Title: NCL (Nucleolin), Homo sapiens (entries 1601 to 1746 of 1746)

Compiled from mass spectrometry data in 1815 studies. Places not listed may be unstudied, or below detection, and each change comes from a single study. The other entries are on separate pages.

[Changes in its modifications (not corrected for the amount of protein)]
* S580 phosphorylation (P19338): 10% serum (10 min) vs untreated [human cardiac myocytes (HCM) in culture]: 35-fold higher (n=4)
* S580 phosphorylation (P19338): 10% serum (10 min) vs untreated [human DLD-1 cells]: 2.6-fold higher (n=4)
* S580 phosphorylation (P19338): 10% serum (10 min) vs untreated [human HaCaT cells]: 6.7-fold higher (n=4)
* S580 phosphorylation (P19338): ARS-1620 (24 h) vs DMSO [human MIA PaCa-2 pancreatic cancer cells grown in 3D ultra-low adherence culture]: 11-fold higher (n=3)
* S580 phosphorylation (P19338): MRTX1257 (24 h) vs DMSO [human MIA PaCa-2 pancreatic cancer cells]: 4.3-fold higher (n=4)
* S580 phosphorylation (P19338): 18 nM carfilzomib (24 h) vs DMSO [human MM.1S multiple myeloma cells]: 9.1-fold higher (n=3)
* S580 phosphorylation (P19338): copanlisib (24 h) vs vehicle control (24 h) [human pancreatic ductal adenocarcinoma cells]: 2.3-fold higher (n=3)
* S580 phosphorylation (P19338): copanlisib plus subasumstat (24 h) vs vehicle control (24 h) [human pancreatic ductal adenocarcinoma cells]: 2.5-fold higher (n=3)
* S580 phosphorylation (P19338): USP7 inhibitor (2 h) vs untreated [human retinal pigment epithelial cells]: 1.6-fold higher (n=3)
* S580 phosphorylation (P19338): SCF (8 min) vs untreated [human skin-derived mast cells cultured from skin]: 2.4-fold higher (n=3)
* S580 phosphorylation (P19338): LB-100 (4 µM, 12 h) vs untreated [human SW-480 colorectal adenocarcinoma cells]: 2.1-fold higher (n=4)
* S591 phosphorylation (P19338): 30 min anti-IgM stimulation vs unstimulated, both with DMSO solvent [human BL-2 Burkitt lymphoma cells]: 2.2-fold higher (n=2)
* S591 phosphorylation (P19338): USP7 inhibitor (2 h) vs untreated [human retinal pigment epithelial cells]: 3.4-fold lower (n=3)
* S591 phosphorylation (P19338): USP7 inhibitor (4 h) vs untreated [human retinal pigment epithelial cells]: 4.5-fold lower (n=2)
* S591 phosphorylation (P19338): okadaic acid vs untreated [human retinal pigment epithelial cells]: 3.4-fold lower (n=3)
* S591 phosphorylation (P19338): 8 days vs 0 min of differentiation [human pluripotent stem cells differentiating into cerebral organoids]: 1.5-fold lower (n=4)
* S60 phosphorylation (P19338): okadaic acid vs untreated [human retinal pigment epithelial cells]: 1.5-fold lower (n=3)
* S60 phosphorylation (P19338): 4 days vs 0 min of differentiation [human pluripotent stem cells differentiating into cerebral organoids]: 1.6-fold lower (n=4)
* S60 phosphorylation (P19338): 8 days vs 0 min of differentiation [human pluripotent stem cells differentiating into cerebral organoids]: 1.5-fold lower (n=4)
* S608 phosphorylation (P19338): CT45 siRNA vs control siRNA, carboplatin [human 59M ovarian cancer cells]: 2.9-fold lower (n=4)
* S608 phosphorylation (P19338): 30 min anti-IgM stimulation vs unstimulated, both with DMSO solvent [human BL-2 Burkitt lymphoma cells]: 1.3-fold lower (n=2)
* S619 phosphorylation (P19338): activation for 18 h vs unstimulated [human Jurkat T cells]: 1.5-fold higher (n=3)
* S619 phosphorylation (P19338): MRTX1257 (24 h) vs DMSO [human MIA PaCa-2 pancreatic cancer cells]: 2.2-fold higher (n=4)
* S619 phosphorylation (P19338): cisplatin for 24 h vs untreated, V5 control cells [human OVCAR5 ovarian cancer cells]: 1.9-fold lower (n=4)
* S619 phosphorylation (P19338): 4 days vs 0 min of differentiation [human pluripotent stem cells differentiating into cerebral organoids]: 1.5-fold lower (n=4)
* S619 phosphorylation (P19338): 8 days vs 0 min of differentiation [human pluripotent stem cells differentiating into cerebral organoids]: 1.8-fold lower (n=4)
* S619 phosphorylation (P19338): ionizing irradiation vs untreated, urea lysis [human U2OS osteosarcoma cells]: 2-fold higher (n=3)
* S619 phosphorylation (P19338): ionizing irradiation vs untreated, RNA-Bee lysis [human U2OS osteosarcoma cells]: 2-fold higher (n=3)
* S619 phosphorylation (P19338): TNF plus Smac mimetic plus IDN-6556 vs TNF plus Smac mimetic (3 h) [human U937 cells (control clones)]: 2.2-fold lower (n=7)
* S67 phosphorylation (P19338): orthochromatic stage vs polychromatophilic stage [FACS-sorted erythroid cells from in vitro differentiation of human CD34+ hematopoietic stem and progenitor cells]: 3.5-fold lower (n=4)
* S67 phosphorylation (P19338): MRTX1257 (24 h) vs DMSO [human NCI-H358 lung cancer cells]: 2.7-fold lower (n=4)
* S67 phosphorylation (P19338): calcium ionophore-derived EVs (30 min) vs PBS [human HMEC-1 microvascular endothelial cells]: 1.8-fold lower (n=3)
* S67 phosphorylation (P19338): activation for 6 h vs unstimulated [human Jurkat T cells]: 1.6-fold higher (n=3)
* S67 phosphorylation (P19338): 500 nM HSND80 (24 h) vs DMSO [human MDA-MB-231 breast cancer cells]: 2.8-fold lower (n=4)
* S67 phosphorylation (P19338): MRTX1257 (24 h) vs DMSO [human MIA PaCa-2 pancreatic cancer cells]: 3-fold lower (n=4)
* S67 phosphorylation (P19338): cisplatin for 24 h vs untreated, V5-CT45 cells [human OVCAR5 ovarian cancer cells]: 3.7-fold lower (n=4)
* S67 phosphorylation (P19338): vvDD-IL2 vaccinia virus infection vs mock [human PANC-1 pancreatic carcinoma cells]: 1.8-fold lower (n=4)
* S67 phosphorylation (P19338): copanlisib (24 h) vs vehicle control (24 h) [human pancreatic ductal adenocarcinoma cells]: 2.2-fold lower (n=3)
* S67 phosphorylation (P19338): copanlisib plus subasumstat (24 h) vs vehicle control (24 h) [human pancreatic ductal adenocarcinoma cells]: 1.9-fold lower (n=3)
* S67 phosphorylation (P19338): USP7 inhibitor (4 h) vs untreated [human retinal pigment epithelial cells]: 1.4-fold lower (n=2)
* S67 phosphorylation (P19338): okadaic acid vs untreated [human retinal pigment epithelial cells]: 1.5-fold lower (n=3)
* S67 phosphorylation (P19338): DYRK1B-SFB overexpression (doxycycline, 36 h) vs DYRK1B control line [human RPE1 epithelial cells]: 2.3-fold lower (n=2)
* S67 phosphorylation (P19338): DYRK1A(WT)-SFB overexpression vs parental [human RPE-1 retinal pigment epithelial cells]: 2.8-fold lower (n=4)
* S67 phosphorylation (P19338): kinase-dead DYRK1A(K188R)-SFB vs wild-type DYRK1A-SFB overexpression [human RPE-1 retinal pigment epithelial cells]: 2.9-fold higher (n=4)
* S67 phosphorylation (P19338): SCF (30 min) vs untreated [human skin-derived mast cells cultured from skin]: 1.5-fold higher (n=3)
* S67 phosphorylation (P19338): SCF (30 min) vs untreated [human skin-derived mast cells cultured from foreskin tissue]: 1.5-fold higher (n=3)
* S67 phosphorylation (P19338): 4 days vs 0 min of differentiation [human pluripotent stem cells differentiating into cerebral organoids]: 1.4-fold lower (n=4)
* S67 phosphorylation (P19338): 8 days vs 0 min of differentiation [human pluripotent stem cells differentiating into cerebral organoids]: 2.1-fold lower (n=4)
* S67 phosphorylation (P19338): MRTX1257 (24 h) vs DMSO [human SW837 colorectal cancer cells]: 1.7-fold lower (n=4)
* S67 phosphorylation (P19338): MRTX1257 (72 h) vs DMSO [human SW837 colorectal cancer cells]: 1.6-fold lower (n=4)
* S67 phosphorylation (P19338): 10 µM ALGERNON (72 h) vs untreated [human U251 glioblastoma cells]: 1.6-fold higher (n=4)
* T106 phosphorylation (P19338): 30 min anti-IgM stimulation vs unstimulated, both with DMSO solvent [human BL-2 Burkitt lymphoma cells]: 5.2-fold lower (n=2)
* T106 phosphorylation (P19338): MRTX1257 (24 h) vs DMSO [human NCI-H358 lung cancer cells]: 1.6-fold lower (n=4)
* T106 phosphorylation (P19338): MRTX1257 (24 h) vs DMSO [human MIA PaCa-2 pancreatic cancer cells]: 1.8-fold lower (n=4)
* T106 phosphorylation (P19338): vvDD-IL2 vaccinia virus infection vs mock [human PANC-1 pancreatic carcinoma cells]: 1.9-fold lower (n=4)
* T106 phosphorylation (P19338): okadaic acid vs untreated [human retinal pigment epithelial cells]: 2.4-fold lower (n=3)
* T106 phosphorylation (P19338): DYRK1A(WT)-SFB overexpression vs parental [human RPE-1 retinal pigment epithelial cells]: 2.6-fold lower (n=4)
* T106 phosphorylation (P19338): kinase-dead DYRK1A(K188R)-SFB vs wild-type DYRK1A-SFB overexpression [human RPE-1 retinal pigment epithelial cells]: 2.9-fold higher (n=4)
* T106 phosphorylation (P19338): 4 days vs 0 min of differentiation [human pluripotent stem cells differentiating into cerebral organoids]: 1.6-fold lower (n=4)
* T106 phosphorylation (P19338): 8 days vs 0 min of differentiation [human pluripotent stem cells differentiating into cerebral organoids]: 2-fold lower (n=4)
* T106 phosphorylation (P19338): MRTX1257 (24 h) vs DMSO [human SW837 colorectal cancer cells]: 1.3-fold lower (n=4)
* T106 phosphorylation (P19338): MRTX1257 (72 h) vs DMSO [human SW837 colorectal cancer cells]: 2.5-fold lower (n=4)
* T113 phosphorylation (P19338): MitoQ vs untreated [human BE(2)-C MYCN-amplified neuroblastoma cells]: 4.2-fold lower (n=3)
* T113 phosphorylation (P19338): vincristine vs untreated [human BE(2)-C MYCN-amplified neuroblastoma cells]: 2.5-fold higher (n=3)
* T121 phosphorylation (P19338): hypoxia and glucose deprivation vs normoxia and glucose-replete [human 5637 bladder cancer cells]: 4-fold lower (n=3)
* T121 phosphorylation (P19338): MitoQ vs untreated [human BE(2)-C MYCN-amplified neuroblastoma cells]: 3.7-fold lower (n=3)
* T121 phosphorylation (P19338): vincristine vs untreated [human BE(2)-C MYCN-amplified neuroblastoma cells]: 2.8-fold higher (n=3)
* T121 phosphorylation (P19338): 30 min anti-IgM stimulation vs unstimulated, both with DMSO solvent [human BL-2 Burkitt lymphoma cells]: 4.5-fold lower (n=2)
* T121 phosphorylation (P19338): 10% serum (10 min) vs untreated [human cardiac myocytes (HCM) in culture]: 2.1-fold lower (n=4)
* T121 phosphorylation (P19338): MRTX1257 (24 h) vs DMSO [human NCI-H358 lung cancer cells]: 1.5-fold lower (n=4)
* T121 phosphorylation (P19338): Salmonella infection (30 min) vs uninfected [human HCT116 cells]: 2.2-fold lower (n=3)
* T121 phosphorylation (P19338): Salmonella infection (2 h) vs uninfected [human HCT116 cells]: 2.9-fold lower (n=3)
* T121 phosphorylation (P19338): activation for 15 min vs unstimulated [human Jurkat T cells]: 1.9-fold lower (n=3)
* T121 phosphorylation (P19338): FGF4 (1 h) vs untreated [human MCF-7 breast cancer cells]: 2.1-fold lower (n=3)
* T121 phosphorylation (P19338): MRTX1257 (24 h) vs DMSO [human MIA PaCa-2 pancreatic cancer cells]: 2.6-fold lower (n=4)
* T121 phosphorylation (P19338): cisplatin for 24 h vs untreated, V5-CT45 cells [human OVCAR5 ovarian cancer cells]: 1.6-fold lower (n=4)
* T121 phosphorylation (P19338): vvDD-IL2 vaccinia virus infection vs mock [human PANC-1 pancreatic carcinoma cells]: 1.8-fold lower (n=4)
* T121 phosphorylation (P19338): okadaic acid vs untreated [human retinal pigment epithelial cells]: 2.2-fold lower (n=3)
* T121 phosphorylation (P19338): DYRK1B-SFB overexpression (doxycycline, 36 h) vs DYRK1B control line [human RPE1 epithelial cells]: 4-fold lower (n=2)
* T121 phosphorylation (P19338): 4 days vs 0 min of differentiation [human pluripotent stem cells differentiating into cerebral organoids]: 1.5-fold lower (n=4)
* T121 phosphorylation (P19338): 8 days vs 0 min of differentiation [human pluripotent stem cells differentiating into cerebral organoids]: 1.7-fold lower (n=4)
* T121 phosphorylation (P19338): LB-100 (4 µM, 12 h) vs untreated [human SW-480 colorectal adenocarcinoma cells]: 4.6-fold higher (n=4)
* T121 phosphorylation (P19338): MRTX1257 (24 h) vs DMSO [human SW837 colorectal cancer cells]: 1.6-fold lower (n=4)
* T121 phosphorylation (P19338): lipid-tethered Siglec-9 glycopolypeptide vs vehicle, both with LPS for 5 min [CMAS knockout THP-1 macrophages stimulated with LPS]: 2.1-fold lower (n=3)
* T121 phosphorylation (P19338): ionizing irradiation vs untreated, urea lysis [human U2OS osteosarcoma cells]: 4.6-fold lower (n=3)
* T301 phosphorylation (P19338): vvDD-IL2 vaccinia virus infection vs mock [human PANC-1 pancreatic carcinoma cells]: 1.5-fold higher (n=4)
* T367 phosphorylation (P19338): vvDD-IL2 vaccinia virus infection vs mock [human PANC-1 pancreatic carcinoma cells]: 1.4-fold lower (n=4)
* T367 phosphorylation (P19338): 8 days vs 0 min of differentiation [human pluripotent stem cells differentiating into cerebral organoids]: 1.4-fold lower (n=4)
* T367 phosphorylation (P19338): LB-100 (4 µM, 12 h) vs untreated [human SW-480 colorectal adenocarcinoma cells]: 1.8-fold higher (n=4)
* T405 phosphorylation (P19338): 1 day vs 0 min of differentiation [human pluripotent stem cells differentiating into cerebral organoids]: 1.8-fold lower (n=4)
* T405 phosphorylation (P19338): 8 days vs 0 min of differentiation [human pluripotent stem cells differentiating into cerebral organoids]: 1.9-fold lower (n=4)
* T445 phosphorylation (P19338): LB-100 (4 µM, 12 h) vs untreated [human SW-480 colorectal adenocarcinoma cells]: 2.5-fold higher (n=4)
* T480 phosphorylation (P19338): vvDD-IL2 vaccinia virus infection vs mock [human PANC-1 pancreatic carcinoma cells]: 2.2-fold higher (n=4)
* T583 phosphorylation (P19338): MRTX1257 (24 h) vs DMSO [human MIA PaCa-2 pancreatic cancer cells]: 3.6-fold higher (n=4)
* T583 phosphorylation (P19338): vvDD-IL2 vaccinia virus infection vs mock [human PANC-1 pancreatic carcinoma cells]: 1.6-fold higher (n=4)
* T583 phosphorylation (P19338): 1 day vs 0 min of differentiation [human pluripotent stem cells differentiating into cerebral organoids]: 1.5-fold lower (n=4)
* T584 phosphorylation (P19338): USP7 inhibitor (2 h) vs untreated [human retinal pigment epithelial cells]: 1.8-fold higher (n=3)
* T587 phosphorylation (P19338): 10% serum (10 min) vs untreated [human HaCaT cells]: 4-fold higher (n=4)
* T69 phosphorylation (P19338): MRTX1257 (24 h) vs DMSO [human NCI-H358 lung cancer cells]: 2.3-fold lower (n=4)
* T69 phosphorylation (P19338): MRTX1257 (24 h) vs DMSO [human MIA PaCa-2 pancreatic cancer cells]: 2.2-fold lower (n=4)
* T69 phosphorylation (P19338): vvDD-IL2 vaccinia virus infection vs mock [human PANC-1 pancreatic carcinoma cells]: 1.8-fold lower (n=4)
* T69 phosphorylation (P19338): USP7 inhibitor (4 h) vs untreated [human retinal pigment epithelial cells]: 1.4-fold lower (n=2)
* T69 phosphorylation (P19338): okadaic acid vs untreated [human retinal pigment epithelial cells]: 1.4-fold lower (n=3)
* T69 phosphorylation (P19338): 4 days vs 0 min of differentiation [human pluripotent stem cells differentiating into cerebral organoids]: 2.2-fold lower (n=4)
* T69 phosphorylation (P19338): 8 days vs 0 min of differentiation [human pluripotent stem cells differentiating into cerebral organoids]: 2.2-fold lower (n=4)
* T69 phosphorylation (P19338): MRTX1257 (24 h) vs DMSO [human SW837 colorectal cancer cells]: 1.7-fold lower (n=4)
* T76 phosphorylation (P19338): hypoxia and glucose deprivation vs normoxia and glucose-replete [human 5637 bladder cancer cells]: 5.6-fold lower (n=3)
* T76 phosphorylation (P19338): HBSS starvation (1 h) vs fed DMEM [human A549 cells]: 3-fold lower (n=6)
* T76 phosphorylation (P19338): 30 min anti-IgM stimulation vs unstimulated, both with DMSO solvent [human BL-2 Burkitt lymphoma cells]: 4.2-fold lower (n=2)
* T76 phosphorylation (P19338): 10% serum (10 min) vs untreated [human cardiac myocytes (HCM) in culture]: 8.3-fold lower (n=4)
* T76 phosphorylation (P19338): Salmonella infection (30 min) vs uninfected [human HCT116 cells]: 2.5-fold lower (n=3)
* T76 phosphorylation (P19338): Salmonella infection (2 h) vs uninfected [human HCT116 cells]: 3.7-fold lower (n=3)
* T76 phosphorylation (P19338): activation for 15 min vs unstimulated [human Jurkat T cells]: 3-fold lower (n=3)
* T76 phosphorylation (P19338): activation for 6 h vs unstimulated [human Jurkat T cells]: 2-fold lower (n=3)
* T76 phosphorylation (P19338): MRTX1257 (24 h) vs DMSO [human MIA PaCa-2 pancreatic cancer cells]: 2.9-fold lower (n=4)
* T76 phosphorylation (P19338): vvDD-IL2 vaccinia virus infection vs mock [human PANC-1 pancreatic carcinoma cells]: 2.1-fold lower (n=4)
* T76 phosphorylation (P19338): copanlisib plus subasumstat (24 h) vs vehicle control (24 h) [human pancreatic ductal adenocarcinoma cells]: 2-fold lower (n=3)
* T76 phosphorylation (P19338): USP7 inhibitor (2 h) vs untreated [human retinal pigment epithelial cells]: 1.4-fold higher (n=3)
* T76 phosphorylation (P19338): DYRK1A(WT)-SFB overexpression vs parental [human RPE-1 retinal pigment epithelial cells]: 2.3-fold lower (n=4)
* T76 phosphorylation (P19338): kinase-dead DYRK1A(K188R)-SFB vs wild-type DYRK1A-SFB overexpression [human RPE-1 retinal pigment epithelial cells]: 3-fold higher (n=4)
* T76 phosphorylation (P19338): 4 days vs 0 min of differentiation [human pluripotent stem cells differentiating into cerebral organoids]: 1.7-fold lower (n=4)
* T76 phosphorylation (P19338): 8 days vs 0 min of differentiation [human pluripotent stem cells differentiating into cerebral organoids]: 2-fold lower (n=4)
* T76 phosphorylation (P19338): LB-100 (4 µM, 12 h) vs untreated [human SW-480 colorectal adenocarcinoma cells]: 5.1-fold higher (n=4)
* T76 phosphorylation (P19338): MRTX1257 (24 h) vs DMSO [human SW837 colorectal cancer cells]: 1.5-fold lower (n=4)
* T76 phosphorylation (P19338): MRTX1257 (72 h) vs DMSO [human SW837 colorectal cancer cells]: 3.2-fold lower (n=4)
* T76 phosphorylation (P19338): 10 µM ALGERNON (72 h) vs untreated [human U251 glioblastoma cells]: 2.6-fold higher (n=4)
* T84 phosphorylation (P19338): CT45 siRNA vs control siRNA, carboplatin [human 59M ovarian cancer cells]: 1.9-fold lower (n=4)
* T84 phosphorylation (P19338): 30 min anti-IgM stimulation vs unstimulated, both with DMSO solvent [human BL-2 Burkitt lymphoma cells]: 6.1-fold lower (n=2)
* T84 phosphorylation (P19338): activation for 15 min vs unstimulated [human Jurkat T cells]: 1.9-fold lower (n=3)
* T84 phosphorylation (P19338): activation for 6 h vs unstimulated [human Jurkat T cells]: 1.5-fold lower (n=3)
* T84 phosphorylation (P19338): MRTX1257 (24 h) vs DMSO [human MIA PaCa-2 pancreatic cancer cells]: 1.9-fold lower (n=4)
* T84 phosphorylation (P19338): cisplatin for 24 h vs untreated, V5 control cells [human OVCAR5 ovarian cancer cells]: 4-fold lower (n=4)
* T84 phosphorylation (P19338): vvDD-IL2 vaccinia virus infection vs mock [human PANC-1 pancreatic carcinoma cells]: 1.9-fold lower (n=4)
* T84 phosphorylation (P19338): okadaic acid vs untreated [human retinal pigment epithelial cells]: 3.2-fold lower (n=3)
* T84 phosphorylation (P19338): DYRK1A(WT)-SFB overexpression vs parental [human RPE-1 retinal pigment epithelial cells]: 2.1-fold lower (n=4)
* T84 phosphorylation (P19338): kinase-dead DYRK1A(K188R)-SFB vs wild-type DYRK1A-SFB overexpression [human RPE-1 retinal pigment epithelial cells]: 2.1-fold higher (n=4)
* T92 phosphorylation (P19338): vvDD-IL2 vaccinia virus infection vs mock [human PANC-1 pancreatic carcinoma cells]: 1.8-fold lower (n=4)
* T92 phosphorylation (P19338): okadaic acid vs untreated [human retinal pigment epithelial cells]: 1.9-fold lower (n=3)
* T92 phosphorylation (P19338): DYRK1A(WT)-SFB overexpression vs parental [human RPE-1 retinal pigment epithelial cells]: 2.1-fold lower (n=4)
* T92 phosphorylation (P19338): kinase-dead DYRK1A(K188R)-SFB vs wild-type DYRK1A-SFB overexpression [human RPE-1 retinal pigment epithelial cells]: 2.3-fold higher (n=4)
* T99 phosphorylation (P19338): MRTX1257 (24 h) vs DMSO [human MIA PaCa-2 pancreatic cancer cells]: 2.7-fold lower (n=4)
* T99 phosphorylation (P19338): 18 nM carfilzomib (24 h) vs DMSO [human MM.1S multiple myeloma cells]: 6.9-fold lower (n=3)
* T99 phosphorylation (P19338): okadaic acid vs untreated [human retinal pigment epithelial cells]: 1.9-fold lower (n=3)
* T99 phosphorylation (P19338): MRTX1257 (72 h) vs DMSO [human SW837 colorectal cancer cells]: 2.5-fold lower (n=4)
* Y462 tyrosine phosphorylation (P19338): CSK inhibitor (120 min) vs DMSO [human DOHH2 B-cell lymphoma cells]: 1.5-fold higher (n=3)
* Y462 phosphotyrosine (P19338): ETC-159 (56 h) vs vehicle [orthotopic xenograft tumours of human HPAF-II pancreatic cancer cells in NSG mice]: 1.5-fold lower (n=5)